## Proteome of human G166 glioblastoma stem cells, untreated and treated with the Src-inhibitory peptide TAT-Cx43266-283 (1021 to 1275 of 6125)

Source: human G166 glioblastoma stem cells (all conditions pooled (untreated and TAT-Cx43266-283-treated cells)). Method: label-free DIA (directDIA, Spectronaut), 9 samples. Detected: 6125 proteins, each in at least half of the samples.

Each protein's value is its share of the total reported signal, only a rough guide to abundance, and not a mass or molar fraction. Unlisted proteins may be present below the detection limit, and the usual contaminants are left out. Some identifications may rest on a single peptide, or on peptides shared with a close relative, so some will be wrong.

1021. Nucleoporin Nup37 (NUP37) | 0.017%
1022. Peptidyl-prolyl cis-trans isomerase NIMA-interacting 1 (PIN1) | 0.017%
1023. DNA-directed RNA polymerases I, II, and III subunit RPABC1 (POLR2E) | 0.017%
1024. Large ribosomal subunit protein uL2m (MRPL2) | 0.017%
1025. Carbonyl reductase [NADPH] 3 (CBR3) | 0.017%
1026. Large ribosomal subunit protein eL31 (RPL31) | 0.017%
1027. U6 snRNA-associated Sm-like protein LSm2 (LSM2) | 0.017%
1028. DBIRD complex subunit ZNF326 (ZNF326) | 0.017%
1029. Translationally-controlled tumor protein (TPT1) | 0.017%
1030. Adipose-secreted signaling protein (ADISSP) | 0.017%
1031. Guanine nucleotide-binding protein-like 1 (GNL1) | 0.017%
1032. Ribosomal protein S6 kinase alpha-3 (RPS6KA3) | 0.017%
1033. Uridine-cytidine kinase 2 (UCK2) | 0.017%
1034. Small ribosomal subunit protein mS40 (MRPS18B) | 0.017%
1035. Echinoderm microtubule-associated protein-like 3 (EML3) | 0.017%
1036. Transportin-1 (TNPO1) | 0.017%
1037. Phosphomevalonate kinase (PMVK) | 0.017%
1038. Prostaglandin E synthase 2 (PTGES2) | 0.017%
1039. Vigilin (HDLBP) | 0.017%
1040. Histone H3.2 (H3C15) | 0.017%
1041. Phosphoribosylformylglycinamidine synthase (PFAS) | 0.017%
1042. TIR domain-containing adapter molecule 2 (TICAM2/TMED7) | 0.017%
1043. Translation initiation factor eIF2B subunit epsilon (EIF2B5) | 0.017%
1044. ATP-dependent 6-phosphofructokinase, liver type (PFKL) | 0.017%
1045. Cartilage-associated protein (CRTAP) | 0.017%
1046. Protein PALS2 (PALS2) | 0.017%
1047. Nucleoprotein TPR (TPR) | 0.017%
1048. DnaJ homolog subfamily C member 3 (DNAJC3) | 0.017%
1049. F-actin-capping protein subunit beta (CAPZB) | 0.017%
1050. ADP-ribosylhydrolase ARH3 (ADPRS) | 0.017%
1051. Pyridoxal phosphate homeostasis protein (PLPBP) | 0.017%
1052. U4/U6 small nuclear ribonucleoprotein Prp4 (PRPF4) | 0.017%
1053. RNA-binding protein 25 (RBM25) | 0.017%
1054. COX assembly mitochondrial protein homolog (CMC1) | 0.017%
1055. Regulation of nuclear pre-mRNA domain-containing protein 1B (RPRD1B) | 0.017%
1056. E3 ubiquitin-protein ligase UBR4 (UBR4) | 0.017%
1057. Serine/threonine-protein phosphatase 2A 55 kDa regulatory subunit B alpha isoform (PPP2R2A) | 0.016%
1058. Cyclin-dependent kinase 4 (CDK4) | 0.016%
1059. Thiopurine S-methyltransferase (TPMT) | 0.016%
1060. Splicing factor 3B subunit 6 (SF3B6) | 0.016%
1061. ATP synthase peripheral stalk subunit F6, mitochondrial (ATP5PF) | 0.016%
1062. Structural maintenance of chromosomes protein 3 (SMC3) | 0.016%
1063. Acylphosphatase-1 (ACYP1) | 0.016%
1064. Large ribosomal subunit protein eL32 (RPL32) | 0.016%
1065. Caveolae-associated protein 2 (CAVIN2) | 0.016%
1066. Syntaxin-12 (STX12) | 0.016%
1067. 1-phosphatidylinositol 4,5-bisphosphate phosphodiesterase gamma-1 (PLCG1) | 0.016%
1068. Testis-expressed protein 264 (TEX264) | 0.016%
1069. Ubiquitin-conjugating enzyme E2 A (UBE2A) | 0.016%
1070. Dihydropteridine reductase (QDPR) | 0.016%
1071. Threonine--tRNA ligase 1, cytoplasmic (TARS1) | 0.016%
1072. Elongin-C (ELOC) | 0.016%
1073. Serine/arginine-rich splicing factor 6 (SRSF6) | 0.016%
1074. ATP synthase peripheral stalk subunit b, mitochondrial (ATP5PB) | 0.016%
1075. Alpha-taxilin (TXLNA) | 0.016%
1076. Putative hydrolase DDAH2 (DDAH2) | 0.016%
1077. NADH dehydrogenase [ubiquinone] 1 alpha subcomplex subunit 8 (NDUFA8) | 0.016%
1078. Extended synaptotagmin-2 (ESYT2) | 0.016%
1079. Protein enabled homolog (ENAH) | 0.016%
1080. Glutamate-rich WD repeat-containing protein 1 (GRWD1) | 0.016%
1081. Polymerase delta-interacting protein 3 (POLDIP3) | 0.016%
1082. Large ribosomal subunit protein bL19m (MRPL19) | 0.016%
1083. COP9 signalosome complex subunit 6 (COPS6) | 0.016%
1084. Alanine--tRNA ligase, cytoplasmic (AARS1) | 0.016%
1085. Peroxisomal sarcosine oxidase (PIPOX) | 0.016%
1086. Ubiquitin-ribosomal protein eS31 fusion protein (RPS27A) | 0.016%
1087. Double-strand-break repair protein rad21 homolog (RAD21) | 0.016%
1088. Endoplasmic reticulum-Golgi intermediate compartment protein 1 (ERGIC1) | 0.016%
1089. DnaJ homolog subfamily C member 9 (DNAJC9) | 0.016%
1090. T-complex protein 1 subunit zeta (CCT6A) | 0.016%
1091. Glycogen synthase kinase-3 beta (GSK3B) | 0.016%
1092. Ras-related protein Rab-32 (RAB32) | 0.016%
1093. Spectrin beta chain, non-erythrocytic 1 (SPTBN1) | 0.016%
1094. Nucleoside diphosphate kinase 3 (NME3) | 0.016%
1095. Glia maturation factor beta (GMFB) | 0.016%
1096. Crk-like protein (CRKL) | 0.016%
1097. Ras-related protein Rab-19 (RAB19) | 0.016%
1098. ERO1-like protein alpha (ERO1A) | 0.016%
1099. LRP chaperone MESD (MESD) | 0.016%
1100. Transmembrane 9 superfamily member 2 (TM9SF2) | 0.016%
1101. Actin-related protein 2/3 complex subunit 3 (ARPC3) | 0.016%
1102. Mitochondrial import receptor subunit TOM6 homolog (TOMM6) | 0.016%
1103. Large ribosomal subunit protein uL13m (MRPL13) | 0.016%
1104. Calbindin (CALB1) | 0.016%
1105. Centromere-associated protein E (CENPE) | 0.016%
1106. Signal recognition particle subunit SRP54 (SRP54) | 0.016%
1107. UBX domain-containing protein 7 (UBXN7) | 0.016%
1108. Transcription factor A, mitochondrial (TFAM) | 0.016%
1109. ATP synthase F(0) complex subunit 8 (MT-ATP8) | 0.016%
1110. Four and a half LIM domains protein 2 (FHL2) | 0.016%
1111. Choline-phosphate cytidylyltransferase A (PCYT1A) | 0.016%
1112. Enolase-phosphatase E1 (ENOPH1) | 0.016%
1113. Receptor expression-enhancing protein 5 (REEP5) | 0.016%
1114. Tropomodulin-3 (TMOD3) | 0.016%
1115. Vacuolar protein sorting-associated protein 26A (VPS26A) | 0.015%
1116. Synaptosomal-associated protein 29 (SNAP29) | 0.015%
1117. Large ribosomal subunit protein mL49 (MRPL49) | 0.015%
1118. Exportin-T (XPOT) | 0.015%
1119. Ceramide synthase 2 (CERS2) | 0.015%
1120. Leucine-rich repeat-containing protein 40 (LRRC40) | 0.015%
1121. Coiled-coil-helix-coiled-coil-helix domain-containing protein 2 (CHCHD2) | 0.015%
1122. Growth hormone-inducible transmembrane protein (GHITM) | 0.015%
1123. Ubiquitin carboxyl-terminal hydrolase 10 (USP10) | 0.015%
1124. Procollagen-lysine,2-oxoglutarate 5-dioxygenase 2 (PLOD2) | 0.015%
1125. Succinyl-CoA:3-ketoacid coenzyme A transferase 1, mitochondrial (OXCT1) | 0.015%
1126. Ubiquitin-like FUBI-ribosomal protein eS30 fusion protein (FAU) | 0.015%
1127. Eukaryotic translation initiation factor 4E-binding protein 1 (EIF4EBP1) | 0.015%
1128. Aspartate--tRNA ligase, mitochondrial (DARS2) | 0.015%
1129. Nuclear pore complex protein Nup160 (NUP160) | 0.015%
1130. U5 small nuclear ribonucleoprotein 40 kDa protein (SNRNP40) | 0.015%
1131. Succinate dehydrogenase [ubiquinone] iron-sulfur subunit, mitochondrial (SDHB) | 0.015%
1132. Deaminated glutathione amidase (NIT1) | 0.015%
1133. Replication protein A 32 kDa subunit (RPA2) | 0.015%
1134. T-complex protein 1 subunit epsilon (CCT5) | 0.015%
1135. Methylcrotonoyl-CoA carboxylase subunit alpha, mitochondrial (MCCC1) | 0.015%
1136. Epidermal growth factor receptor kinase substrate 8 (EPS8) | 0.015%
1137. U2 small nuclear ribonucleoprotein B'' (SNRPB2) | 0.015%
1138. WW domain-binding protein 11 (WBP11) | 0.015%
1139. Tyrosine--tRNA ligase, mitochondrial (YARS2) | 0.015%
1140. Cytochrome b-c1 complex subunit 7 (UQCRB) | 0.015%
1141. N-alpha-acetyltransferase 50 (NAA50) | 0.015%
1142. Lysosome membrane protein 2 (SCARB2) | 0.015%
1143. Charged multivesicular body protein 4b (CHMP4B) | 0.015%
1144. WD repeat-containing protein 5 (WDR5) | 0.015%
1145. Mitochondrial-processing peptidase subunit alpha (PMPCA) | 0.015%
1146. Exportin-7 (XPO7) | 0.015%
1147. Large proline-rich protein BAG6 (BAG6) | 0.015%
1148. Integrin alpha-2 (ITGA2) | 0.015%
1149. Ubiquitin carboxyl-terminal hydrolase isozyme L3 (UCHL3) | 0.015%
1150. Laminin subunit beta-1 (LAMB1) | 0.015%
1151. ATP synthase F(0) complex subunit k, mitochondrial (ATP5MK) | 0.015%
1152. H/ACA ribonucleoprotein complex subunit 1 (GAR1) | 0.015%
1153. Transmembrane protein 205 (TMEM205) | 0.015%
1154. Protein transport protein Sec23A (SEC23A) | 0.015%
1155. Insulin-like growth factor 2 mRNA-binding protein 2 (IGF2BP2) | 0.015%
1156. Putative RNA-binding protein Luc7-like 2 (LUC7L2) | 0.015%
1157. Protein unc-45 homolog A (UNC45A) | 0.015%
1158. Heat shock protein beta-8 (HSPB8) | 0.015%
1159. Histone acetyltransferase type B catalytic subunit (HAT1) | 0.015%
1160. Kynurenine--oxoglutarate transaminase 3 (KYAT3) | 0.015%
1161. COP9 signalosome complex subunit 7a (COPS7A) | 0.015%
1162. COP9 signalosome complex subunit 1 (GPS1) | 0.015%
1163. Sorting nexin-2 (SNX2) | 0.015%
1164. DNA repair protein XRCC1 (XRCC1) | 0.015%
1165. Protein kinase C and casein kinase substrate in neurons protein 2 (PACSIN2) | 0.015%
1166. Beta-hexosaminidase subunit alpha (HEXA) | 0.015%
1167. Phenylalanine--tRNA ligase alpha subunit (FARSA) | 0.015%
1168. mRNA export factor RAE1 (RAE1) | 0.015%
1169. Trifunctional purine biosynthetic protein adenosine-3 (GART) | 0.015%
1170. Insulin-like growth factor 2 mRNA-binding protein 3 (IGF2BP3) | 0.015%
1171. Syntaxin-7 (STX7) | 0.015%
1172. Thiosulfate sulfurtransferase (TST) | 0.015%
1173. Gamma-interferon-inducible protein 16 (IFI16) | 0.015%
1174. NAD-dependent malic enzyme, mitochondrial (ME2) | 0.015%
1175. HIG1 domain family member 1A, mitochondrial (HIGD1A) | 0.015%
1176. Mitochondrial import inner membrane translocase subunit TIM44 (TIMM44) | 0.015%
1177. 5'-AMP-activated protein kinase catalytic subunit alpha-1 (PRKAA1) | 0.015%
1178. Cysteine and glycine-rich protein 1 (CSRP1) | 0.015%
1179. Replication factor C subunit 4 (RFC4) | 0.015%
1180. N-acetyl-D-glucosamine kinase (NAGK) | 0.015%
1181. Protein transport protein Sec24C (SEC24C) | 0.015%
1182. Ragulator complex protein LAMTOR4 (LAMTOR4) | 0.015%
1183. Nuclear receptor coactivator 6 (NCOA6) | 0.015%
1184. Probable E3 ubiquitin-protein ligase IRF2BPL (IRF2BPL) | 0.015%
1185. Discoidin, CUB and LCCL domain-containing protein 2 (DCBLD2) | 0.015%
1186. Signal peptidase complex subunit 3 (SPCS3) | 0.014%
1187. DNA-directed RNA polymerases I, II, and III subunit RPABC2 (POLR2F) | 0.014%
1188. Small COPII coat GTPase SAR1B (SAR1B) | 0.014%
1189. CUGBP Elav-like family member 2 (CELF2) | 0.014%
1190. D-aminoacyl-tRNA deacylase 1 (DTD1) | 0.014%
1191. Distal membrane-arm assembly complex protein 1 (DMAC1) | 0.014%
1192. Regulator of microtubule dynamics protein 3 (RMDN3) | 0.014%
1193. Cytochrome b5 (CYB5A) | 0.014%
1194. Exocyst complex component 4 (EXOC4) | 0.014%
1195. Alpha-adducin (ADD1) | 0.014%
1196. CTP synthase 2 (CTPS2) | 0.014%
1197. Flotillin-1 (FLOT1) | 0.014%
1198. SNARE-associated protein Snapin (SNAPIN) | 0.014%
1199. Lysosomal alpha-glucosidase (GAA) | 0.014%
1200. Developmentally-regulated GTP-binding protein 1 (DRG1) | 0.014%
1201. Guanine nucleotide-binding protein G(I)/G(S)/G(T) subunit beta-2 (GNB2) | 0.014%
1202. Small integral membrane protein 20 (SMIM20) | 0.014%
1203. Glutamine--fructose-6-phosphate aminotransferase [isomerizing] 2 (GFPT2) | 0.014%
1204. Ubiquitin-conjugating enzyme E2 R2 (UBE2R2) | 0.014%
1205. Parafibromin (CDC73) | 0.014%
1206. Tax1-binding protein 3 (TAX1BP3) | 0.014%
1207. Transketolase (TKT) | 0.014%
1208. m7GpppX diphosphatase (DCPS) | 0.014%
1209. Protein transport protein Sec16A (SEC16A) | 0.014%
1210. Protein diaphanous homolog 1 (DIAPH1) | 0.014%
1211. Serine/threonine-protein phosphatase 5 (PPP5C) | 0.014%
1212. Polyribonucleotide nucleotidyltransferase 1, mitochondrial (PNPT1) | 0.014%
1213. Constitutive coactivator of PPAR-gamma-like protein 2 (FAM120C) | 0.014%
1214. Sequestosome-1 (SQSTM1) | 0.014%
1215. Nucleosome assembly protein 1-like 1 (NAP1L1) | 0.014%
1216. Gamma-glutamyl hydrolase (GGH) | 0.014%
1217. Adenosine 3'-phospho 5'-phosphosulfate transporter 1 (SLC35B2) | 0.014%
1218. Protein C10 (C12orf57) | 0.014%
1219. Nuclear pore complex protein Nup93 (NUP93) | 0.014%
1220. Tissue alpha-L-fucosidase (FUCA1) | 0.014%
1221. Glycerol-3-phosphate dehydrogenase 1-like protein (GPD1L) | 0.014%
1222. Ubiquitin-like protein ISG15 (ISG15) | 0.014%
1223. Transmembrane 9 superfamily member 4 (TM9SF4) | 0.014%
1224. Dolichyl-diphosphooligosaccharide--protein glycosyltransferase subunit STT3A (STT3A) | 0.014%
1225. Opioid growth factor receptor (OGFR) | 0.014%
1226. Immunoglobulin-binding protein 1 (IGBP1) | 0.014%
1227. PHD finger-like domain-containing protein 5A (PHF5A) | 0.014%
1228. Intraflagellar transport protein 25 homolog (IFT25) | 0.014%
1229. Protein BRICK1 (BRK1) | 0.014%
1230. NADH dehydrogenase [ubiquinone] flavoprotein 1, mitochondrial (NDUFV1) | 0.014%
1231. Hydroxymethylglutaryl-CoA lyase, mitochondrial (HMGCL) | 0.014%
1232. Cleavage stimulation factor subunit 3 (CSTF3) | 0.014%
1233. Ribosomal protein uL3-like (RPL3L) | 0.014%
1234. Metastasis-associated protein MTA2 (MTA2) | 0.014%
1235. Gem-associated protein 5 (GEMIN5) | 0.014%
1236. Scaffold attachment factor B2 (SAFB2) | 0.014%
1237. Electrogenic aspartate/glutamate antiporter SLC25A13, mitochondrial (SLC25A13) | 0.014%
1238. Cytochrome b-c1 complex subunit 9 (UQCR10) | 0.014%
1239. Protein FAM162A (FAM162A) | 0.014%
1240. Polypeptide N-acetylgalactosaminyltransferase 2 (GALNT2) | 0.014%
1241. Calponin-2 (CNN2) | 0.014%
1242. Endophilin-B1 (SH3GLB1) | 0.014%
1243. Ribosomal protein eS27-like (RPS27L) | 0.014%
1244. Immediate early response 3-interacting protein 1 (IER3IP1) | 0.014%
1245. Neurolysin, mitochondrial (NLN) | 0.014%
1246. Coiled-coil domain-containing protein 124 (CCDC124) | 0.014%
1247. NADH dehydrogenase [ubiquinone] 1 alpha subcomplex subunit 9, mitochondrial (NDUFA9) | 0.014%
1248. Large ribosomal subunit protein mL37 (MRPL37) | 0.014%
1249. COX assembly mitochondrial protein 2 homolog (CMC2) | 0.013%
1250. BOS complex subunit NCLN (NCLN) | 0.013%
1251. AP-1 complex subunit mu-1 (AP1M1) | 0.013%
1252. Pre-mRNA-splicing factor 38A (PRPF38A) | 0.013%
1253. Exosome complex component MTR3 (EXOSC6) | 0.013%
1254. Large ribosomal subunit protein mL53 (MRPL53) | 0.013%
1255. Cytosolic acyl coenzyme A thioester hydrolase (ACOT7) | 0.013%
1256. Glutamine--fructose-6-phosphate aminotransferase [isomerizing] 1 (GFPT1) | 0.013%
1257. Lysophosphatidylcholine acyltransferase 1 (LPCAT1) | 0.013%
1258. Large ribosomal subunit protein mL38 (MRPL38) | 0.013%
1259. Small ribosomal subunit protein mS27 (MRPS27) | 0.013%
1260. Inorganic pyrophosphatase 2, mitochondrial (PPA2) | 0.013%
1261. Protein LZIC (LZIC) | 0.013%
1262. U3 small nucleolar RNA-interacting protein 2 (RRP9) | 0.013%
1263. Programmed cell death protein 5 (PDCD5) | 0.013%
1264. Glutamate--cysteine ligase regulatory subunit (GCLM) | 0.013%
1265. Splicing factor 3A subunit 2 (SF3A2) | 0.013%
1266. V-type proton ATPase subunit d 1 (ATP6V0D1) | 0.013%
1267. Angiopoietin-related protein 3 (ANGPTL3) | 0.013%
1268. Integrin alpha-V (ITGAV) | 0.013%
1269. Bifunctional 3'-phosphoadenosine 5'-phosphosulfate synthase 1 (PAPSS1) | 0.013%
1270. Pyridoxine-5'-phosphate oxidase (PNPO) | 0.013%
1271. Galectin-3-binding protein (LGALS3BP) | 0.013%
1272. Ubiquitin-fold modifier-conjugating enzyme 1 (UFC1) | 0.013%
1273. General transcription factor IIF subunit 1 (GTF2F1) | 0.013%
1274. ADP-ribosylation factor-like protein 6-interacting protein 1 (ARL6IP1) | 0.013%
1275. DNA-directed RNA polymerase II subunit RPB3 (POLR2C) | 0.013%